**TRAF-like family protein (At3g20370) in Arabidopsis thaliana**

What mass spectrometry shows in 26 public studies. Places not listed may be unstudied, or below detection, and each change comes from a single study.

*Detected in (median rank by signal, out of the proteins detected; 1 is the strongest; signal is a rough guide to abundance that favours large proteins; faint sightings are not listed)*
  root; #91 of 5700 (4 studies, 31 to 200)
  shoot; #1000 of 5000 (2 studies, 450 to 1600)
  seedling; #890 of 3800 (16 studies, middle half 560 to 1200)
  whole plant; #1500 of 4800 (4 studies, 730 to 2800)
  seedling (Arabidopsis thaliana with Actinacidiphila bryophytorum); #1100 of 2400 (1 study)
  seedling (Arabidopsis thaliana with Actinacidiphila cocklensis); #1200 of 2400 (1 study)

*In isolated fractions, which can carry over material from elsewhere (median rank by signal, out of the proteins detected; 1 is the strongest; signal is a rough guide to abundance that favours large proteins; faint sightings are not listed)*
  root, plasma membrane; #28 of 4800 (1 study)

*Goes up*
  seeds of Arabidopsis thaliana accession Col-0 | imbibed (48 h) vs after-ripened seeds, monosomal fraction | quantified only in Col IM mono (n=3)
  whole seedlings of Arabidopsis thaliana Col-0 grown 3 days in the dark | 48 h white light vs 0 h (etiolated) | 1.8x (n=3)
  whole seedlings of Arabidopsis thaliana Col-0 grown 3 days in the dark | 72 h white light vs 0 h (etiolated) | 2.3x (n=3)
  whole seedlings of Arabidopsis thaliana Col-0 grown 3 days in the dark | 96 h white light vs 0 h (etiolated) | 1.9x (n=3)
  6-day-old Arabidopsis thaliana Col-0 seedlings | lincomycin vs untreated, in Col-0 | 1.9x (n=3)
  shoots of 14-day-old Arabidopsis thaliana seedlings grown on MS Gelzan plates | proUBQ10::sfGFP-MfnG (OMY-producing) vs wild type | 2.2x (n=3)
  Arabidopsis thaliana Col-0 plants | nitrogen starvation vs control with nitrogen | 2x (n=4)
  Arabidopsis thaliana plants | nitrogen starvation vs control with nitrogen, in atg5 knockout | 1.8x (n=4)
  Arabidopsis thaliana plants | nitrogen starvation vs control with nitrogen, in atg7 knockout | 2x (n=4)
  Arabidopsis thaliana plants | nitrogen starvation vs control with nitrogen, in atg8 nine-gene mutant | 1.8x (n=4)

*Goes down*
  seeds of Arabidopsis thaliana accession Cvi-0 vs seeds of Arabidopsis thaliana accession Col-0 | Cvi-0 vs Col-0, imbibed seeds, monosomal fraction | 21x (n=3)
  whole Arabidopsis thaliana plants | var1-1 mutant vs wild type, under cold stress at 12 °C | 1.9x (n=3)